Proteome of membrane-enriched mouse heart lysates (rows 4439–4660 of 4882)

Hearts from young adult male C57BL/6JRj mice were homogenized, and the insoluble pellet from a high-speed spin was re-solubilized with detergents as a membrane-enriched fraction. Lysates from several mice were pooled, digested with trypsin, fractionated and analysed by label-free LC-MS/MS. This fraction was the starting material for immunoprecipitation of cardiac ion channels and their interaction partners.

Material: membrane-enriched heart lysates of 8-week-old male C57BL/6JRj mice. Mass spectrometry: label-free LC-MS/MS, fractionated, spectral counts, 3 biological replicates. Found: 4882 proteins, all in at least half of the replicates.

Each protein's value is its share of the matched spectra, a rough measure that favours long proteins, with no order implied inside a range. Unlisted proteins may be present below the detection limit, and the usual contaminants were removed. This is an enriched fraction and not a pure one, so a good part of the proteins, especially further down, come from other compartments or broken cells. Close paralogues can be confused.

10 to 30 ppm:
- Alpha-2-macroglobulin-like protein 1 (A2ml1) [usual location: secreted]
- ABI gene family member 3 (Abi3) [usual location: cytoplasm]
- Disintegrin and metalloproteinase domain-containing protein 15 (Adam15) [usual location: endomembrane system and cell junction]
- Adhesion G-protein coupled receptor V1 (Adgrv1) [usual location: cell membrane and cell projection]
- Anaphase-promoting complex subunit 7 (Anapc7) [usual location: cytoplasm and cytoskeleton]
- Ankyrin repeat and MYND domain-containing protein 2 (Ankmy2) [usual location: cell projection and cilium]
- tRNA endonuclease ANKZF1 (Ankzf1) [usual location: cytoplasm]
- AP-4 complex subunit epsilon-1 (Ap4e1) [usual location: Golgi]
- Amyloid beta precursor protein binding family B member 2 (Apbb2) [usual location: endoplasmic reticulum and Golgi]
- Arf-GAP with Rho-GAP domain, ANK repeat and PH domain-containing protein 3 (Arap3) [usual location: cytoplasm and cell membrane]
- Tether containing UBX domain for GLUT4 (Aspscr1) [usual location: endomembrane system and endoplasmic reticulum]
- ATP synthase F(0) complex subunit C1, mitochondrial (Atp5mc1/Atp5mc3/Atp5mc2) [usual location: mitochondrion]
- BPTF-associated chromatin complex component 1 (Bacc1) [usual location: nucleus]
- Ribosome biogenesis protein BRX1 homolog (Brix1) [usual location: nucleus and nucleolus]
- Complement C1q subcomponent subunit A (C1qa) [usual location: secreted and cell surface]
- Cerebral cavernous malformations protein 2 homolog (Ccm2) [usual location: cytoplasm]
- CD180 antigen (Cd180) [usual location: cell membrane]
- Cyclin-dependent kinase 4 (Cdk4) [usual location: cytoplasm and nucleus]
- Centrosomal protein 43 (Cep43) [usual location: cytoplasm and cytoskeleton]
- Carboxylesterase 1F (Ces1f/Ces1e) [usual location: lipid droplet and cytoplasm]
- Protein disulfide isomerase Creld2 (Creld2) [usual location: endoplasmic reticulum]
- Cytokine receptor-like factor 3 (Crlf3) [usual location: cytoplasm]
- Casein kinase I isoform gamma-1 (Csnk1g1) [usual location: cytoplasm]
- Dolichyl-diphosphooligosaccharide--protein glycosyltransferase subunit DAD1 (Dad1) [usual location: endoplasmic reticulum]
- Aromatic-L-amino-acid decarboxylase (Ddc)
- Distal membrane-arm assembly complex protein 1 (Dmac1) [usual location: mitochondrion]
- DnaJ homolog subfamily B member 1 (Dnajb1) [usual location: cytoplasm and nucleus]
- DnaJ homolog subfamily C member 2 (Dnajc2) [usual location: nucleus and cytoplasm]
- Deoxynucleotidyltransferase terminal-interacting protein 2 (Dnttip2) [usual location: nucleus and nucleolus]
- D-aminoacyl-tRNA deacylase 2 (Dtd2) [usual location: cytoplasm]
- Probable rRNA-processing protein EBP2 (Ebna1bp2) [usual location: nucleus and nucleolus]
- Coagulation factor IX (F9) [usual location: secreted]
- Acyl-CoA (8-3)-desaturase (Fads1) [usual location: endoplasmic reticulum and mitochondrion]
- Protein FAM241B (Fam241b) [usual location: membrane]
- Fibrillin-2 (Fbn2) [usual location: secreted and extracellular space]
- Farnesyl pyrophosphate synthase (Fdps) [usual location: cytoplasm]
- Fasciculation and elongation protein zeta-2 (Fez2)
- FYVE, RhoGEF and PH domain-containing protein 5 (Fgd5) [usual location: cytoplasm and cytoskeleton]
- Flavin-containing monooxygenase 3 (Fmo3) [usual location: microsome membrane and endoplasmic reticulum]
- FSD1-like protein (Fsd1l)
- Glyceraldehyde-3-phosphate dehydrogenase, testis-specific (Gapdhs) [usual location: cytoplasm]
- GDP-mannose 4,6 dehydratase (Gmds)
- Guanine nucleotide-binding protein G(z) subunit alpha (Gnaz) [usual location: membrane]
- General transcription factor 3C polypeptide 1 (Gtf3c1) [usual location: nucleus]
- 2-hydroxyacyl-CoA lyase 1 (Hacl1) [usual location: peroxisome]
- Protein HGH1 homolog (Hgh1)
- High mobility group nucleosome-binding domain-containing protein 5 (Hmgn5) [usual location: nucleus]
- Immunoglobulin kappa chain variable 12-41 (Igkv12-41)
- Integrator complex subunit 13 (IntS13) [usual location: nucleus and cytoplasm]
- Integrator complex subunit 3 (Ints3) [usual location: nucleus and cytoplasm]
- Integral membrane protein 2C (Itm2c) [usual location: lysosome and cell membrane]
- Histone acetyltransferase KAT7 (Kat7) [usual location: nucleus and chromosome]
- La-related protein 7 (Larp7) [usual location: nucleus and nucleoplasm]
- E3 ubiquitin-protein ligase listerin (Ltn1) [usual location: cytoplasm and cytosol]
- Transcription factor MafF (Maff/Mafg) [usual location: nucleus]
- Endoplasmic reticulum mannosyl-oligosaccharide 1,2-alpha-mannosidase (Man1b1) [usual location: endoplasmic reticulum]
- Matrilin-2 (Matn2) [usual location: secreted]
- MORF4 family-associated protein 1 (Mrfap1) [usual location: nucleus and cytoplasm]
- Large ribosomal subunit protein bL34m (Mrpl34) [usual location: mitochondrion]
- Large ribosomal subunit protein bL35m (Mrpl35) [usual location: mitochondrion]
- Methionyl-tRNA formyltransferase, mitochondrial (Mtfmt) [usual location: mitochondrion]
- Myosin-10 (Myh10) [usual location: cell projection and lamellipodium]
- Myosin regulatory light chain 11 (Myl11)
- Unconventional myosin-IXb (Myo9b) [usual location: cytoplasm and cell cortex]
- Cytoplasmic protein NCK2 (Nck2) [usual location: cytoplasm and endoplasmic reticulum]
- Nuclear factor NF-kappa-B p100 subunit (Nfkb2) [usual location: nucleus and cytoplasm]
- RNA polymerase II-associated factor 1 homolog (Paf1) [usual location: nucleus]
- Partitioning defective 3 homolog (Pard3) [usual location: cytoplasm and endomembrane system]
- Protein-L-isoaspartate O-methyltransferase domain-containing protein 1 (Pcmtd1) [usual location: cytoplasm and membrane]
- Phosphatidylcholine transfer protein (Pctp) [usual location: cytoplasm]
- PDZ domain-containing protein 8 (Pdzd8) [usual location: endoplasmic reticulum]
- Peroxisome assembly protein 26 (Pex26) [usual location: peroxisome]
- PHD finger-like domain-containing protein 5A (Phf5a) [usual location: nucleus]
- Pleckstrin homology domain-containing family A member 2 (Plekha2) [usual location: cytoplasm and cell membrane]
- Phospholipid scramblase 4 (Plscr4) [usual location: cell membrane and nucleus]
- DNA polymerase epsilon subunit 3 (Pole3) [usual location: nucleus]
- DNA-directed RNA polymerase II subunit RPB3 (Polr2c) [usual location: nucleus]
- Inositol hexakisphosphate and diphosphoinositol-pentakisphosphate kinase 1 (Ppip5k1) [usual location: cytoplasm and cytosol]
- Serine/threonine-protein phosphatase 4 regulatory subunit 1 (Ppp4r1)
- Mitochondrial ribonuclease P catalytic subunit (Prorp) [usual location: mitochondrion]
- U4/U6 small nuclear ribonucleoprotein Prp3 (Prpf3) [usual location: nucleus]
- Phosphoserine aminotransferase (Psat1)
- Partner of Y14 and mago (Pym1) [usual location: cytoplasm and nucleus]
- UPF0449 protein C19orf25 homolog (Q9D7E4)
- Guanine nucleotide exchange factor for Rab-3A (Rab3il1)
- Retinoblastoma-binding protein 5 (Rbbp5) [usual location: nucleus]
- RCC1-like G exchanging factor-like protein (Rcc1l) [usual location: mitochondrion]
- Resistin (Retn) [usual location: secreted]
- E3 ubiquitin-protein ligase RING2 (Rnf2) [usual location: nucleus and cytoplasm]
- Ribulose-phosphate 3-epimerase (Rpe)
- Ribonucleoside-diphosphate reductase large subunit (Rrm1) [usual location: cytoplasm]
- Retinoic acid receptor RXR-gamma (Rxrg/Rxra) [usual location: nucleus and cytoplasm]
- Sacsin (Sacs) [usual location: cytoplasm]
- O-phosphoseryl-tRNA(Sec) selenium transferase (Sepsecs) [usual location: cytoplasm]
- Septin-6 (Septin6) [usual location: cytoplasm and cytoskeleton]
- Secreted frizzled-related protein 1 (Sfrp1) [usual location: secreted]
- SH2B adapter protein 1 (Sh2b1) [usual location: cytoplasm and membrane]
- Solute carrier family 12 member 9 (Slc12a9) [usual location: cell membrane and lysosome]
- Mitochondrial adenyl nucleotide antiporter SLC25A25 (Slc25a25) [usual location: mitochondrion]
- Guanine nucleotide exchange protein SMCR8 (Smcr8) [usual location: cytoplasm and nucleus]
- Sorting nexin-16 (Snx16) [usual location: early endosome membrane and late endosome membrane]
- Sortilin-related receptor (Sorl1) [usual location: Golgi and endosome membrane]
- Spastin (Spast) [usual location: membrane and endoplasmic reticulum]
- Sphingosine kinase 2 (Sphk2) [usual location: lysosome and cytoplasm]
- RNA polymerase II subunit A C-terminal domain phosphatase SSU72 (Ssu72) [usual location: nucleus and cytoplasm]
- Serine/threonine/tyrosine-interacting-like protein 2 (Styxl2) [usual location: cytoplasm and myofibril]
- TBC1 domain family member 20 (Tbc1d20) [usual location: membrane]
- Tudor domain-containing protein 3 (Tdrd3) [usual location: cytoplasm and nucleus]
- Testis-expressed protein 10 (Tex10) [usual location: nucleus and nucleolus]
- Thyroid hormone-inducible hepatic protein (Thrsp) [usual location: nucleus and cytoplasm]
- Transmembrane protein 119 (Tmem119) [usual location: cell membrane and cytoplasm]
- Transmembrane protein 168 (Tmem168) [usual location: nucleus]
- Trafficking protein particle complex subunit 11 (Trappc11) [usual location: Golgi]
- Trafficking protein particle complex subunit 13 (Trappc13)
- E3 ubiquitin-protein ligase TRIM21 (Trim21) [usual location: cytoplasm and cytoplasmic vesicle]
- Tetraspanin-7 (Tspan7) [usual location: membrane]
- Ubiquitin-conjugating enzyme E2 A (Ube2a) [usual location: late endosome and lysosome]
- Ubiquitin-conjugating enzyme E2 G2 (Ube2g2) [usual location: endoplasmic reticulum and lipid droplet]
- Ubiquitin-conjugating enzyme E2 R2 (Ube2r2)
- Ubiquitin-protein ligase E3C (Ube3c)
- Ubiquitin conjugation factor E4 B (Ube4b) [usual location: cytoplasm and nucleus]
- Protein unc-13 homolog D (Unc13d) [usual location: cytoplasm and membrane]
- Vacuolar protein sorting-associated protein 53 homolog (Vps53) [usual location: Golgi and endosome membrane]
- Palmitoyltransferase ZDHHC17 (Zdhhc17) [usual location: Golgi and cytoplasmic vesicle membrane]

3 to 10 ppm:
- Activity-dependent neuroprotector homeobox protein (Adnp) [usual location: nucleus and chromosome]
- Ankyrin repeat and SOCS box protein 10 (Asb10) [usual location: nucleus and cytoplasm]
- V-type proton ATPase 16 kDa proteolipid subunit c (Atp6v0c) [usual location: cytoplasmic vesicle and clathrin-coated vesicle membrane]
- Galactosylgalactosylxylosylprotein 3-beta-glucuronosyltransferase 3 (B3gat3) [usual location: Golgi]
- Calpain-7 (Capn7) [usual location: nucleus]
- Coiled-coil domain-containing protein 134 (Ccdc134) [usual location: endoplasmic reticulum and secreted]
- Coiled-coil domain-containing protein 88B (Ccdc88b) [usual location: membrane and cytoplasm]
- Properdin (Cfp) [usual location: secreted]
- Charged multivesicular body protein 2b (Chmp2b) [usual location: cytoplasm and cytosol]
- Charged multivesicular body protein 5 (Chmp5) [usual location: cytoplasm and cytosol]
- C-type lectin domain family 14 member A (Clec14a) [usual location: membrane]
- Ciliary neurotrophic factor receptor subunit alpha (Cntfr) [usual location: cell membrane]
- NADPH oxidase 2 (Cybb) [usual location: cell membrane]
- D-aspartate oxidase (Ddo) [usual location: peroxisome and cytoplasm]
- Dedicator of cytokinesis protein 7 (Dock7) [usual location: cell projection and axon]
- Protein C-mannosyl-transferase DPY19L1 (Dpy19l1) [usual location: endoplasmic reticulum]
- Desmoglein-4 (Dsg4) [usual location: cell membrane and cell junction]
- Dual specificity phosphatase 28 (Dusp28)
- Receptor-binding cancer antigen expressed on SiSo cells (Ebag9) [usual location: Golgi]
- Transcription and mRNA export factor ENY2 (Eny2) [usual location: nucleus and nucleoplasm]
- Protein eva-1 homolog B (Eva1b) [usual location: membrane]
- Exosome complex component RRP4 (Exosc2) [usual location: cytoplasm and nucleus]
- Constitutive coactivator of PPAR-gamma-like protein 2 (Fam120c)
- FHF complex subunit HOOK-interacting protein 1A (Fhip1a)
- Plasma alpha-L-fucosidase (Fuca2) [usual location: secreted]
- Fucose mutarotase (Fuom)
- Growth arrest-specific protein 6 (Gas6) [usual location: secreted]
- Glutamine--fructose-6-phosphate aminotransferase [isomerizing] 2 (Gfpt2)
- Vitamin K-dependent gamma-carboxylase (Ggcx) [usual location: endoplasmic reticulum]
- G kinase-anchoring protein 1 (Gkap1) [usual location: Golgi]
- Vesicle transport protein GOT1B (Golt1b) [usual location: Golgi]
- General transcription factor IIF subunit 2 (Gtf2f2) [usual location: nucleus]
- Very-long-chain (3R)-3-hydroxyacyl-CoA dehydratase 2 (Hacd2) [usual location: endoplasmic reticulum]
- Intraflagellar transport protein 22 homolog (Ift22) [usual location: cell projection and cilium]
- Insulin-like growth factor-binding protein complex acid labile subunit (Igfals) [usual location: secreted and extracellular space]
- Probable E3 ubiquitin-protein ligase IRF2BPL (Irf2bpl) [usual location: nucleus]
- Isochorismatase domain-containing protein 2B (Isoc2b) [usual location: cytoplasm and nucleus]
- Inositol 1,4,5-trisphosphate-gated calcium channel ITPR3 (Itpr3) [usual location: endoplasmic reticulum and cytoplasmic vesicle]
- Keratinocyte-associated transmembrane protein 2 (Kct2) [usual location: membrane]
- Kelch-like protein 21 (Klhl21) [usual location: cytoplasm and cytoskeleton]
- Leucine-rich repeat-containing protein 14B (Lrrc14b)
- Leucine-rich repeat-containing protein 4B (Lrrc4b) [usual location: membrane and presynaptic cell membrane]
- U6 snRNA-associated Sm-like protein LSm1 (Lsm1) [usual location: cytoplasm and p-body]
- Melanoma-associated antigen D1 (Maged1) [usual location: nucleus and cytoplasm]
- Mannosyl-oligosaccharide 1,2-alpha-mannosidase IA (Man1a1) [usual location: Golgi]
- Mitogen-activated protein kinase kinase kinase 4 (Map3k4) [usual location: cytoplasm and perinuclear region]
- MARCKS-related protein (Marcksl1) [usual location: cytoplasm and cytoskeleton]
- Mediator of RNA polymerase II transcription subunit 4 (Med4) [usual location: nucleus]
- Alpha-1,6-mannosyl-glycoprotein 2-beta-N-acetylglucosaminyltransferase (Mgat2) [usual location: Golgi]
- Carbohydrate-responsive element-binding protein (Mlxipl) [usual location: nucleus]
- Macrophage scavenger receptor types I and II (Msr1) [usual location: membrane]
- Methionine synthase (Mtr) [usual location: cytoplasm]
- N-alpha-acetyltransferase 30 (Naa30) [usual location: cytoplasm and nucleus]
- Nuclear prelamin A recognition factor (Narf) [usual location: nucleus]
- Next to BRCA1 gene 1 protein (Nbr1) [usual location: cytoplasm and cytoplasmic vesicle]
- Nucleoplasmin-3 (Npm3) [usual location: nucleus and nucleolus]
- P2X purinoceptor 7 (P2rx7) [usual location: cell membrane]
- Myomegalin (Pde4dip) [usual location: cytoplasm and cytoskeleton]
- Proline-, glutamic acid- and leucine-rich protein 1 (Pelp1) [usual location: nucleus and nucleolus]
- Peroxisome assembly protein 12 (Pex12) [usual location: peroxisome]
- Phosphoinositide 3-kinase regulatory subunit 4 (Pik3r4) [usual location: late endosome and cytoplasmic vesicle]
- Group XIIA secretory phospholipase A2 (Pla2g12a) [usual location: secreted and cytoplasm]
- 1-phosphatidylinositol 4,5-bisphosphate phosphodiesterase beta-1 (Plcb1) [usual location: nucleus and cytoplasm]
- Inactive phospholipid phosphatase 7 (Plpp7) [usual location: nucleus and endoplasmic reticulum]
- Phospholipid scramblase 1 (Plscr1) [usual location: cell membrane and nucleus]
- DNA-directed RNA polymerase, mitochondrial (Polrmt) [usual location: mitochondrion]
- Protein O-mannosyl-transferase 1 (Pomt1) [usual location: endoplasmic reticulum]
- Nuclear inhibitor of protein phosphatase 1 (Ppp1r8) [usual location: nucleus]
- Vitamin K-dependent protein S (Pros1) [usual location: secreted]
- PH and SEC7 domain-containing protein 3 (Psd3) [usual location: cell membrane and cell projection]
- Synaptic plasticity regulator PANTS (Q3U595) [usual location: synapse and synaptic cleft]
- Uncharacterized protein C1orf21 homolog (Q8K207)
- Regulator of cell cycle RGCC (Rgcc) [usual location: cytoplasm and nucleus]
- RAD50-interacting protein 1 (Rint1) [usual location: cytoplasm and endoplasmic reticulum]
- Ribosomal protein S6 kinase alpha-4 (Rps6ka4) [usual location: nucleus]
- Ribosomal protein S6 kinase beta-1 (Rps6kb1) [usual location: cytoplasm and synapse]
- Succinate dehydrogenase assembly factor 1, mitochondrial (Sdhaf1) [usual location: mitochondrion]
- Splicing factor 3B subunit 4 (Sf3b4) [usual location: nucleus]
- SID1 transmembrane family member 2 (Sidt2) [usual location: lysosome and cell membrane]
- SWI/SNF-related matrix-associated actin-dependent regulator of chromatin subfamily D member 3 (Smarcd3) [usual location: nucleus]
- Sorting nexin-21 (Snx21) [usual location: cytoplasmic vesicle membrane and early endosome membrane]
- Serine/arginine-rich splicing factor 4 (Srsf4) [usual location: nucleus]
- Serine/arginine-rich splicing factor 9 (Srsf9) [usual location: nucleus]
- CST complex subunit STN1 (Stn1) [usual location: nucleus and chromosome]
- Protein TANC1 (Tanc1) [usual location: postsynaptic density]
- TBC1 domain family member 10A (Tbc1d10a) [usual location: cell projection and microvillus]
- TBC1 domain family member 22A (Tbc1d22a)
- E3 ubiquitin-protein ligase TM129 (Tmem129) [usual location: endoplasmic reticulum]
- Transmembrane protein 161A (Tmem161a) [usual location: membrane]
- Tetraspanin-14 (Tspan14) [usual location: cell membrane]
- Tetratricopeptide repeat protein 39B (Ttc39b)
- E3 ubiquitin-protein ligase UBR1 (Ubr1) [usual location: cytoplasm and cytosol]
- Vacuolar protein sorting-associated protein 18 homolog (Vps18) [usual location: late endosome membrane and lysosome]
- WASH complex subunit 3 (Washc3) [usual location: early endosome]
- Protein WWC2 (Wwc2) [usual location: cytoplasm and cytosol]
- NEDD4-like E3 ubiquitin-protein ligase WWP2 (Wwp2) [usual location: nucleus]
- AN1-type zinc finger protein 2B (Zfand2b) [usual location: endoplasmic reticulum]
- Zinc finger protein 638 (Znf638) [usual location: nucleus]